== RPL10C – Large ribosomal subunit protein uL16x, Arabidopsis thaliana ==

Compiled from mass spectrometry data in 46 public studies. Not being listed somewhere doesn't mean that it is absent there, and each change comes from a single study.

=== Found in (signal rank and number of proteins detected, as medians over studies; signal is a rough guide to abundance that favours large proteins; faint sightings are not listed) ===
  mature pollen: #71 of 3700 (1 study)
  seed: #170 of 7800 (1 study)
  cultured cells: #210 of 3500 (3 studies, 69 to 610)
  cell suspension culture: #250 of 4800 (1 study)
  embryo: #190 of 1900 (1 study)
  seedling (Arabidopsis thaliana with Actinacidiphila bryophytorum): #290 of 2400 (1 study)
  seedling (Arabidopsis thaliana with Actinacidiphila cocklensis): #300 of 2400 (1 study)
  whole plant: #640 of 4600 (5 studies, 150 to 1700)
  shoot: #1000 of 4400 (3 studies, 200 to 1800)
  root: #1300 of 5700 (6 studies, 110 to 3300)
  leaf: #920 of 2800 (7 studies, 540 to 2100)
  seedling: #1300 of 4300 (9 studies, middle half 420 to 1600)
  rosette: #1400 of 3100 (4 studies, 730 to 2400)

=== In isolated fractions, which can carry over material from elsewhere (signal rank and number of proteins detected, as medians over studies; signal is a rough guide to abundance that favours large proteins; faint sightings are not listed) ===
  root, plasma membrane: #86 of 4800 (1 study)
  seed, monosomes: #110 of 6300 (1 study)
  leaf, membranes: #190 of 2600 (1 study)
  cell suspension culture, soluble fraction: #620 of 6000 (1 study)
  leaf, cell wall: #400 of 2300 (1 study)
  seed, polysomes: #620 of 5300 (1 study)

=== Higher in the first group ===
  roots of 11-day-old Arabidopsis thaliana seedlings; 10 mM KNO3 vs 1 mM KNO3, in Col-0 wild type: 1.6× (n=4)

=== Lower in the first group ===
  seeds of Arabidopsis thaliana accession Cvi-0 vs seeds of Arabidopsis thaliana accession Col-0; Cvi-0 vs Col-0, imbibed seeds, polysomal fraction: 3.1× (n=3)

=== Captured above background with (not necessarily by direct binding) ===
  anti-GFP pull-downs from leaves of adult Arabidopsis thaliana plants inoculated with Pseudomonas syringae pv. tomato DC3000 hrcC-; YFP-RH3 pull-down vs untransformed control, Pst DC3000 hrcC- inoculated: 3.7× (n=3)
  anti-GFP pull-downs from leaves of adult Arabidopsis thaliana plants inoculated with Pseudomonas syringae pv. tomato DC3000 (HopZ1a); YFP-RH3 pull-down vs untransformed control, Pst DC3000 (HopZ1a) inoculated: 4.1× (n=3)
  anti-HA immunoprecipitates from Arabidopsis thaliana seedlings; 3HA-FBW2 pull-down vs Col-0 control: 5.1× (n=4)
  immunoprecipitates from mitochondria-enriched fractions of Arabidopsis thaliana seedlings; RPL18 pull-down vs Col-0 control: quantified only in RPL18 IP (n=2)